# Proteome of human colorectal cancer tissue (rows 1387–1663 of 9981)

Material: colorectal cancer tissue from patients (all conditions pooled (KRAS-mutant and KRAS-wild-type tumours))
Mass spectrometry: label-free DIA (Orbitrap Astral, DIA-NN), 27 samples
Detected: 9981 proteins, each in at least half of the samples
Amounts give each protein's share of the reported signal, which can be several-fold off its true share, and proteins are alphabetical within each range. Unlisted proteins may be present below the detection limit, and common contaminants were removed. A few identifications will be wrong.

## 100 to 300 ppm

| gene | protein name |
| --- | --- |
| ACOT1 | Acyl-coenzyme A thioesterase 1 |
| ACSL3 | Fatty acid CoA ligase Acsl3 |
| ADD1 | Alpha-adducin |
| AIMP2 | Aminoacyl tRNA synthase complex-interacting multifunctional protein 2 |
| AKR7A3 | Aldo-keto reductase family 7 member A3 |
| ALDH5A1 | Succinate-semialdehyde dehydrogenase, mitochondrial |
| ALDH6A1 | Methylmalonate-semialdehyde/malonate-semialdehyde dehydrogenase [acylating], mitochondrial |
| API5 | Apoptosis inhibitor 5 |
| APOB | Apolipoprotein B-100 |
| ARL6IP5 | PRA1 family protein 3 |
| ATP5MK | ATP synthase F(0) complex subunit k, mitochondrial |
| ATP6V0D1 | V-type proton ATPase subunit d 1 |
| ATP6V0D2 | V-type proton ATPase subunit d 2 |
| C1QB | Complement C1q subcomponent subunit B |
| C9 | Complement component C9 |
| CARHSP1 | Calcium-regulated heat-stable protein 1 |
| CEACAM6 | Cell adhesion molecule CEACAM6 |
| COPS5 | COP9 signalosome complex subunit 5 |
| CPSF6 | Cleavage and polyadenylation specificity factor subunit 6 |
| CRIP2 | Cysteine-rich protein 2 |
| CZIB | CXXC motif containing zinc binding protein |
| DDX19A | ATP-dependent RNA helicase DDX19A |
| DDX46 | Probable ATP-dependent RNA helicase DDX46 |
| DDX50 | ATP-dependent RNA helicase DDX50 |
| DPY30 | Protein dpy-30 homolog |
| DYNLRB1 | Dynein light chain roadblock-type 1 |
| EHD4 | EH domain-containing protein 4 |
| EIF3B | Eukaryotic translation initiation factor 3 subunit B |
| EIF3G | Eukaryotic translation initiation factor 3 subunit G |
| EIF4E | Eukaryotic translation initiation factor 4E |
| ERGIC1 | Endoplasmic reticulum-Golgi intermediate compartment protein 1 |
| FBP2 | Fructose-1,6-bisphosphatase isozyme 2 |
| GET3 | ATPase GET3 |
| GMPPB | Mannose-1-phosphate guanylyltransferase catalytic subunit beta |
| GNPNAT1 | Glucosamine 6-phosphate N-acetyltransferase |
| GORASP2 | Golgi reassembly-stacking protein 2 |
| GPX3 | Glutathione peroxidase 3 |
| GRHPR | Glyoxylate reductase/hydroxypyruvate reductase |
| HARS2 | Histidine--tRNA ligase, mitochondrial |
| HNRNPH3 | Heterogeneous nuclear ribonucleoprotein H3 |
| HPCAL1 | Hippocalcin-like protein 1 |
| IARS2 | Isoleucine--tRNA ligase, mitochondrial |
| IDH3G | Isocitrate dehydrogenase [NAD] subunit gamma, mitochondrial |
| IFI16 | Gamma-interferon-inducible protein 16 |
| IGFBP7 | Insulin-like growth factor-binding protein 7 |
| IGKV2-29 | Immunoglobulin kappa variable 2-29 |
| IMPA1 | Inositol monophosphatase 1 |
| ITPA | Inosine triphosphate pyrophosphatase |
| KIF5A | Kinesin heavy chain isoform 5A |
| KTN1 | Kinectin |
| LAMP2 | Lysosome-associated membrane glycoprotein 2 |
| LAMTOR3 | Ragulator complex protein LAMTOR3 |
| LANCL1 | Glutathione S-transferase LANCL1 |
| ME2 | NAD-dependent malic enzyme, mitochondrial |
| NCLN | BOS complex subunit NCLN |
| NDUFC2 | NADH dehydrogenase [ubiquinone] 1 subunit C2 |
| NDUFS3 | NADH dehydrogenase [ubiquinone] iron-sulfur protein 3, mitochondrial |
| NDUFS4 | NADH dehydrogenase [ubiquinone] iron-sulfur protein 4, mitochondrial |
| PAPSS2 | Bifunctional 3'-phosphoadenosine 5'-phosphosulfate synthase 2 |
| PDCD5 | Programmed cell death protein 5 |
| PFDN2 | Prefoldin subunit 2 |
| PFDN5 | Prefoldin subunit 5 |
| PITPNB | Phosphatidylinositol transfer protein beta isoform |
| PLS3 | Plastin-3 |
| PML | Protein PML |
| PMPCB | Mitochondrial-processing peptidase subunit beta |
| PPP1R7 | Protein phosphatase 1 regulatory subunit 7 |
| PPT1 | Palmitoyl-protein thioesterase 1 |
| PRKAR1A | cAMP-dependent protein kinase type I-alpha regulatory subunit |
| PSMD12 | 26S proteasome non-ATPase regulatory subunit 12 |
| RABEPK | Rab9 effector protein with kelch motifs |
| RALB | Ras-related protein Ral-B |
| RANBP3 | Ran-binding protein 3 |
| RBM14 | RNA-binding protein 14 |
| RBP4 | Retinol-binding protein 4 |
| RECQL | ATP-dependent DNA helicase Q1 |
| REXO2 | Oligoribonuclease, mitochondrial |
| RPA1 | Replication protein A 70 kDa DNA-binding subunit |
| RPA2 | Replication protein A 32 kDa subunit |
| RPL36 | Large ribosomal subunit protein eL36 |
| SAP18 | Histone deacetylase complex subunit SAP18 |
| SCCPDH | Saccharopine dehydrogenase-like oxidoreductase |
| SCYL2 | SCY1-like protein 2 |
| SEC23IP | SEC23-interacting protein |
| SEC61A1 | Protein transport protein Sec61 subunit alpha isoform 1 |
| SEPHS1 | Selenide, water dikinase 1 |
| SLC25A12 | Electrogenic aspartate/glutamate antiporter SLC25A12, mitochondrial |
| SLC3A2 | Amino acid transporter heavy chain SLC3A2 |
| SLC4A1 | Band 3 anion transport protein |
| SNRNP200 | U5 small nuclear ribonucleoprotein 200 kDa helicase |
| SNX9 | Sorting nexin-9 |
| SRRT | Serrate RNA effector molecule homolog |
| SRSF4 | Serine/arginine-rich splicing factor 4 |
| STARD10 | START domain-containing protein 10 |
| STK24 | non-specific serine/threonine protein kinase |
| SUCLA2 | Succinate--CoA ligase [ADP-forming] subunit beta, mitochondrial |
| SYNE2 | Nesprin-2 |
| SYNPO2 | Synaptopodin-2 |
| TAF15 | TATA-binding protein-associated factor 2N |
| THADA | tRNA (32-2'-O)-methyltransferase regulator THADA |
| TNS1 | Tensin-1 |
| TOMM22 | Mitochondrial import receptor subunit TOM22 homolog |
| TOMM70 | Mitochondrial import receptor subunit TOM70 |
| UBE2M | NEDD8-conjugating enzyme Ubc12 |
| YARS1 | Tyrosine--tRNA ligase, cytoplasmic |
| YKT6 | Synaptobrevin homolog YKT6 |

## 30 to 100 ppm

| gene | protein |
| --- | --- |
| ABI1 | Abl interactor 1 |
| ADRM1 | Proteasomal ubiquitin receptor ADRM1 |
| ADSS2 | Adenylosuccinate synthetase isozyme 2 |
| ANKIB1 | Ankyrin repeat and IBR domain-containing protein 1 |
| ANP32E | Acidic leucine-rich nuclear phosphoprotein 32 family member E |
| AP3B1 | AP-3 complex subunit beta-1 |
| APOA4 | Apolipoprotein A-IV |
| ARFIP1 | Arfaptin-1 |
| ARL3 | ADP-ribosylation factor-like protein 3 |
| ASL | Argininosuccinate lyase |
| ATOX1 | Copper transport protein ATOX1 |
| AZGP1 | Zinc-alpha-2-glycoprotein |
| BCAT2 | Branched-chain-amino-acid aminotransferase, mitochondrial |
| BLVRA | Biliverdin reductase A |
| BOLA2 | BolA-like protein 2 |
| BTF3 | Transcription factor BTF3 |
| CAMK2D | Calcium/calmodulin-dependent protein kinase type II subunit delta |
| CCDC6 | Coiled-coil domain-containing protein 6 |
| CES1 | Liver carboxylesterase 1 |
| CIAPIN1 | Anamorsin |
| CMA1 | Chymase |
| COA3 | Cytochrome c oxidase assembly factor 3 homolog, mitochondrial |
| COX7A2L | Cytochrome c oxidase subunit 7A2-like, mitochondrial |
| CPVL | Probable serine carboxypeptidase CPVL |
| CRACR2B | EF-hand calcium-binding domain-containing protein 4A |
| CREBZF | CREB/ATF bZIP transcription factor |
| CSNK2B | Casein kinase II subunit beta |
| CXADR | Coxsackievirus and adenovirus receptor |
| CYB5A | Cytochrome b5 |
| CYP4F12 | Cytochrome P450 4F12 |
| CYRIB | CYFIP-related Rac1 interactor B |
| DARS2 | Aspartate--tRNA ligase, mitochondrial |
| DAZAP1 | DAZ-associated protein 1 |
| DCXR | L-xylulose reductase |
| DDX21 | Nucleolar RNA helicase 2 |
| DEK | Protein DEK |
| DHX15 | ATP-dependent RNA helicase DHX15 |
| DNAJC3 | DnaJ homolog subfamily C member 3 |
| DNPEP | Aspartyl aminopeptidase |
| DPM1 | Dolichol-phosphate mannosyltransferase subunit 1 |
| ECHDC1 | Ethylmalonyl-CoA decarboxylase |
| EFTUD2 | 116 kDa U5 small nuclear ribonucleoprotein component |
| EIF3K | Eukaryotic translation initiation factor 3 subunit K |
| EIF3L | Eukaryotic translation initiation factor 3 subunit L |
| EIF5 | Eukaryotic translation initiation factor 5 |
| EMD | Emerin |
| EML4 | Echinoderm microtubule-associated protein-like 4 |
| ERLIN1 | Erlin-1 |
| ESYT1 | Extended synaptotagmin-1 |
| F2 | Prothrombin |
| FARSA | Phenylalanine--tRNA ligase alpha subunit |
| FERMT2 | Fermitin family homolog 2 |
| FLII | Protein flightless-1 homolog |
| FMOD | Fibromodulin |
| GAA | Lysosomal alpha-glucosidase |
| GBA3 | Cytosolic beta-glucosidase |
| GBP1 | Guanylate-binding protein 1 |
| GDI1 | Rab GDP dissociation inhibitor alpha |
| GLG1 | Golgi apparatus protein 1 |
| GLS | Glutaminase kidney isoform, mitochondrial |
| GLTP | Glycolipid transfer protein |
| GMFG | Glia maturation factor gamma |
| GMPPA | Mannose-1-phosphate guanylyltransferase regulatory subunit alpha |
| GMPS | GMP synthase [glutamine-hydrolyzing] |
| GNAI3 | Guanine nucleotide-binding protein G(i) subunit alpha-3 |
| GPX4 | Phospholipid hydroperoxide glutathione peroxidase GPX4 |
| GRPEL1 | GrpE protein homolog 1, mitochondrial |
| GSDMD | Gasdermin-D |
| HBG2 | Hemoglobin subunit gamma-2 |
| HDHD3 | Haloacid dehalogenase-like hydrolase domain-containing protein 3 |
| HEBP1 | Heme-binding protein 1 |
| HEXA | Beta-hexosaminidase subunit alpha |
| HIBCH | 3-hydroxyisobutyryl-CoA hydrolase, mitochondrial |
| HMOX2 | Heme oxygenase 2 |
| HSDL2 | Hydroxysteroid dehydrogenase-like protein 2 |
| HSP90AB2P | Putative heat shock protein HSP 90-beta 2 |
| IDH3B | Isocitrate dehydrogenase [NAD] subunit beta, mitochondrial |
| IGHV1-46 | Immunoglobulin heavy variable 1-46 |
| IGHV3-49 | Immunoglobulin heavy variable 3-49 |
| IGHV4-34 | Immunoglobulin heavy variable 4-34 |
| IPO7 | Importin-7 |
| ISG15 | Ubiquitin-like protein ISG15 |
| ITIH4 | Inter-alpha-trypsin inhibitor heavy chain H4 |
| LAD1 | Ladinin-1 |
| LAMA4 | Laminin subunit alpha-4 |
| LAMTOR1 | Ragulator complex protein LAMTOR1 |
| LAMTOR4 | Ragulator complex protein LAMTOR4 |
| LIMS2 | LIM and senescent cell antigen-like-containing domain protein 2 |
| LIN7C | Protein lin-7 homolog C |
| LRRFIP1 | Leucine-rich repeat flightless-interacting protein 1 |
| LRRK1 | Leucine-rich repeat serine/threonine-protein kinase 1 |
| MCM5 | DNA replication licensing factor MCM5 |
| MFAP5 | Microfibrillar-associated protein 5 |
| MT-ATP6 | ATP synthase F(0) complex subunit a |
| MT1G | Metallothionein-1G |
| MTCL1 | Microtubule cross-linking factor 1 |
| MTIF2 | Translation initiation factor IF-2, mitochondrial |
| MXRA5 | Matrix-remodeling-associated protein 5 |
| MYL1 | Myosin light chain 1/3, skeletal muscle isoform |
| MYO1F | Unconventional myosin-If |
| MYOF | Myoferlin |
| NCEH1 | Neutral cholesterol ester hydrolase 1 |
| NDUFA7 | NADH dehydrogenase [ubiquinone] 1 alpha subcomplex subunit 7 |
| NDUFB6 | NADH dehydrogenase [ubiquinone] 1 beta subcomplex subunit 6 |
| NDUFB8 | NADH dehydrogenase [ubiquinone] 1 beta subcomplex subunit 8, mitochondrial |
| NDUFS5 | NADH dehydrogenase [ubiquinone] iron-sulfur protein 5 |
| NIPSNAP3A | Protein NipSnap homolog 3A |
| NOP56 | Nucleolar protein 56 |
| OXCT1 | Succinyl-CoA:3-ketoacid coenzyme A transferase 1, mitochondrial |
| PACSIN2 | Protein kinase C and casein kinase substrate in neurons protein 2 |
| PDAP1 | 28 kDa heat- and acid-stable phosphoprotein |
| PDCD10 | Programmed cell death protein 10 |
| PFN2 | Profilin-2 |
| PKP3 | Plakophilin-3 |
| PLOD1 | Procollagen-lysine,2-oxoglutarate 5-dioxygenase 1 |
| PLPBP | Pyridoxal phosphate homeostasis protein |
| POR | NADPH--cytochrome P450 reductase |
| PPIH | Peptidyl-prolyl cis-trans isomerase H |
| PPP1R1B | Protein phosphatase 1 regulatory subunit 1B |
| PRDM10 | PR domain zinc finger protein 10 |
| PRKACB | cAMP-dependent protein kinase catalytic subunit beta |
| PSMB10 | Proteasome subunit beta type-10 |
| PSMB6 | Proteasome subunit beta type-6 |
| PSMD4 | 26S proteasome non-ATPase regulatory subunit 4 |
| PSMD5 | 26S proteasome non-ATPase regulatory subunit 5 |
| PUM1 | Pumilio homolog 1 |
| RAB25 | Ras-related protein Rab-25 |
| RANBP2 | E3 SUMO-protein ligase RanBP2 |
| RBBP9 | Serine hydrolase RBBP9 |
| RBM15B | Putative RNA-binding protein 15B |
| RO60 | RNA-binding protein RO60 |
| RPRD1B | Regulation of nuclear pre-mRNA domain-containing protein 1B |
| RPS6KA3 | Ribosomal protein S6 kinase alpha-3 |
| SART1 | U4/U6.U5 tri-snRNP-associated protein 1 |
| SEC23B | Protein transport protein Sec23B |
| SERPINB9 | Serpin B9 |
| SF3A1 | Splicing factor 3A subunit 1 |
| SF3A3 | Splicing factor 3A subunit 3 |
| SH3BGRL2 | SH3 domain-binding glutamic acid-rich-like protein 2 |
| SMC3 | Structural maintenance of chromosomes protein 3 |
| SNRPA1 | U2 small nuclear ribonucleoprotein A' |
| SNTB2 | Beta-2-syntrophin |
| SNX6 | Sorting nexin-6 |
| SOD3 | Extracellular superoxide dismutase [Cu-Zn] |
| SON | Protein SON |
| SSRP1 | FACT complex subunit SSRP1 |
| STRBP | Spermatid perinuclear RNA-binding protein |
| STT3A | Dolichyl-diphosphooligosaccharide--protein glycosyltransferase subunit STT3A |
| STX7 | Syntaxin-7 |
| SYNGR2 | Synaptogyrin-2 |
| TAP1 | Antigen peptide transporter 1 |
| TBCB | Tubulin-folding cofactor B |
| TFAM | Transcription factor A, mitochondrial |
| THBS1 | Thrombospondin-1 |
| TIAL1 | Nucleolysin TIAR |
| TINAGL1 | Tubulointerstitial nephritis antigen-like |
| TJP2 | Tight junction protein 2 |
| TMEM30A | Cell cycle control protein 50A |
| TOMM5 | Mitochondrial import receptor subunit TOM5 homolog |
| TOR1AIP1 | Torsin-1A-interacting protein 1 |
| TRIM25 | E3 ubiquitin/ISG15 ligase TRIM25 |
| TSTD1 | Thiosulfate:glutathione sulfurtransferase |
| TTLL12 | Tubulin--tyrosine ligase-like protein 12 |
| TWF1 | Twinfilin-1 |
| UBA2 | SUMO-activating enzyme subunit 2 |
| UFL1 | E3 UFM1-protein ligase 1 |
| UGT2B17 | UDP-glucuronosyltransferase 2B17 |
| USP7 | Ubiquitin carboxyl-terminal hydrolase 7 |
| VBP1 | Prefoldin subunit 3 |
| WASF2 | Actin-binding protein WASF2 |
| XPNPEP1 | Xaa-Pro aminopeptidase 1 |